# M0UFA2 (60S ribosomal protein L18), Hordeum vulgare

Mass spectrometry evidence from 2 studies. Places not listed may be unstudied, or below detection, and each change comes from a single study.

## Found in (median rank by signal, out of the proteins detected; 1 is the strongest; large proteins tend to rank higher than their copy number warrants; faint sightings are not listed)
* root tip — no. 360 of 3900 (1 study)
* root — no. 430 of 1900 (1 study)
* shoot — no. 420 of 1800 (1 study)

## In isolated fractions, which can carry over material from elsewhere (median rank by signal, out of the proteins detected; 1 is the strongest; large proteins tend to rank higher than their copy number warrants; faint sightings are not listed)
* root tip, chromosome-depleted fraction — no. 270 of 4200 (1 study)
* root tip, chromosomes — no. 300 of 3400 (1 study)